## Small lipids and acylcarnitines in E18.5 mouse fetal liver from chow-fed dams

Livers were taken from mouse fetuses at embryonic day 18.5, shortly before birth, whose mothers ate a control low-fat diet. These fetuses were the reference group in a study of how a maternal Western-style diet and the antioxidant pyrroloquinoline quinone (PQQ) shape fetal liver lipid metabolism. Lipids were extracted and measured by untargeted reversed-phase LC-MS.

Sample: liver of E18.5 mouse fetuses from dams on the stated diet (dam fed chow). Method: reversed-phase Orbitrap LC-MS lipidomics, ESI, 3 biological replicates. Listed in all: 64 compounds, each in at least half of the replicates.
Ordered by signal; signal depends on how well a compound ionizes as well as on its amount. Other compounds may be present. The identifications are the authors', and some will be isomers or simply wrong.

| rank | metabolite |
| --- | --- |
| 1 | CAR 2:0 |
| 2 | Palmitic acid |
| 3 | CAR 4:0 |
| 4 | CAR 5:0 |
| 5 | Glycerol 3-phosphate |
| 6 | LPC 16:0 |
| 7 | CAR 6:0 |
| 8 | Pelargonic acid |
| 9 | CAR 3:0 |
| 10 | Acetylcholine |
| 11 | FA 18:1 |
| 12 | Glycerophosphoethanolamine |
| 13 | Capric acid |
| 14 | Phosphoethanolamine |
| 15 | Stearic acid |
| 16 | CAR 4:0;OH |
| 17 | Myristic acid |
| 18 | CAR 8:0 |
| 19 | Lauric acid |
| 20 | Docosahexaenoic acid |
| 21 | LPC 18:1 |
| 22 | FA 16:1 |
| 23 | Linoleic acid |
| 24 | Caprylic acid |
| 25 | CAR 5:0;OH |
| 26 | LPE 18:0 |
| 27 | Trihydroxyoctadecenoic acid |
| 28 | Taurochenodeoxycholic acid |
| 29 | CAR 8:1 |
| 30 | CAR 10:1 |
| 31 | Docosapentaenoic acid |
| 32 | Sphingosine |
| 33 | CAR 10:0 |
| 34 | LPE 20:4 |
| 35 | Taurocholic acid |
| 36 | Heptanoic acid |
| 37 | LPE 16:0 |
| 38 | Caproic acid |
| 39 | Dihydroxyoctadecanoic acid |
| 40 | Cholesterol sulfate |
| 41 | alpha-Tocopheronolactone |
| 42 | LPC 20:4 |
| 43 | EPA |
| 44 | FA 18:3 |
| 45 | N-(11Z-Eicosenoyl) ethanolamine |
| 46 | CAR 5:1 |
| 47 | Dihomo-gamma-linolenic acid |
| 48 | CAR 12:1 |
| 49 | LPC 15:0 |
| 50 | Docosatetraenoyl ethanolamide |
| 51 | LPE 18:1 |
| 52 | LPE O-16:1 |
| 53 | Dodecanedioic acid |
| 54 | FA 14:1 |
| 55 | Palmitoylethanolamide |
| 56 | Eicosadienoyl ethanolamide |
| 57 | 13-HODE |
| 58 | Dihydroxyhexadecanoic acid |
| 59 | Epoxyoctadecanoic acid |
| 60 | 2,3-Dinor-8-iso-prostaglandin F2alpha |
| 61 | CAR 18:2 |
| 62 | Hydroxydodecanedioic acid |
| 63 | Deoxycholic acid |
| 64 | Cortisone |

Acetylcarnitine (CAR 2:0) and other short-chain acylcarnitines, intermediates that carry acyl groups into and out of mitochondria for fatty acid oxidation, rank near the top together with free saturated fatty acids such as palmitic acid. The measured set covers free fatty acids, acylcarnitines, lysophospholipids, bile acids and oxylipins.